== Arabidopsis thaliana SMD3B, Small nuclear ribonucleoprotein SmD3b [Q9LM92] ==

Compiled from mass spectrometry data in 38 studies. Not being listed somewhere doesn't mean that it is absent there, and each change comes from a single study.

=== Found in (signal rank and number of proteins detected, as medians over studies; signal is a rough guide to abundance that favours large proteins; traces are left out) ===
* seed [#1200 of 4600 (2 studies, 900 to 1500)]
* root [#1600 of 5700 (6 studies, 1100 to 1900)]
* seedling [#1600 of 5000 (8 studies, middle half 1400 to 1900)]
* cultured cells [#1700 of 5100 (2 studies, 1500 to 1900)]
* rosette [#1600 of 4600 (2 studies, 1500 to 1800)]
* leaf [#1400 of 3400 (2 studies)]
* whole plant [#1900 of 4800 (4 studies, 1700 to 2400)]
* shoot [#2000 of 5200 (4 studies, 1500 to 2600)]
* cell suspension culture [#3200 of 4800 (1 study)]

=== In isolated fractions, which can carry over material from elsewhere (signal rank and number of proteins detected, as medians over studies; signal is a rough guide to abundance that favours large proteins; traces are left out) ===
* leaf nuclei, nuclear extract [#420 of 1600 (1 study)]
* seed, monosomes [#930 of 6300 (1 study)]
* inflorescence, nuclei-enriched extract [#810 of 3200 (1 study)]
* root, plasma membrane [#1300 of 4800 (1 study)]
* seed, polysomes [#1500 of 5300 (1 study)]
* cell suspension culture, soluble fraction [#1700 of 6000 (1 study)]

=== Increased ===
* cold (5 °C, 7 days) in the dark vs 20 °C at standard light, both with dexamethasone — leaves of hydroponically grown Arabidopsis thaliana plants carrying dexamethasone-inducible Agrobacterium ipt (DEX:IPT) — 3.6-fold
* pNHP1 line vs wild type — leaves of 28-day-old Arabidopsis thaliana plants — 1.5-fold (n=3)
* pNHP2 line vs wild type — leaves of 28-day-old Arabidopsis thaliana plants — 1.6-fold (n=3)

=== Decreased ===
* Cvi-0 vs Col-0, imbibed seeds, monosomal fraction — seeds of Arabidopsis thaliana accession Cvi-0 vs seeds of Arabidopsis thaliana accession Col-0 — 6.1-fold (n=3)
* Cvi-0 vs Col-0, imbibed seeds, polysomal fraction — seeds of Arabidopsis thaliana accession Cvi-0 vs seeds of Arabidopsis thaliana accession Col-0 — 3.7-fold (n=3)
* carbon starvation vs control with carbon — Arabidopsis thaliana Col-0 plants — 2.6-fold (n=4)
* carbon starvation vs control with carbon, in atg5 knockout — Arabidopsis thaliana plants — 2-fold (n=4)
* nitrogen starvation vs control with nitrogen, in atg5 knockout — Arabidopsis thaliana plants — 1.8-fold (n=4)
* carbon starvation vs control with carbon, in atg7 knockout — Arabidopsis thaliana plants — 1.7-fold (n=4); this study has 2 more such comparisons

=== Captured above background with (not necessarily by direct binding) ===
* U1 snRNA pull-down vs lacZ control oligonucleotide — formaldehyde-crosslinked seedlings of Arabidopsis thaliana, snRNA pull-downs with biotinylated antisense oligonucleotides — quantified only in U1 snRNA (n=3)
* ACINUS-TurboID vs TurboID-YFP control — streptavidin pull-downs from 10-day-old Arabidopsis thaliana seedlings — 5.5-fold (n=3)
* PININ-TurboID vs TurboID-YFP control — streptavidin pull-downs from 10-day-old Arabidopsis thaliana seedlings — 8.6-fold (n=3)
* ACINUS-VENUS-TurboID pull-down vs YFP-TurboID control pull-down — anti-GFP pull-downs from nucleus-enriched extracts of 10-day-old Arabidopsis thaliana seedlings — quantified only in ACINUS bait (n=3)
* RSB-TurboID pull-down vs YFP-TurboID control — streptavidin pull-downs from biotin-treated Arabidopsis thaliana seedlings expressing TurboID fusions — 6.6-fold (n=3)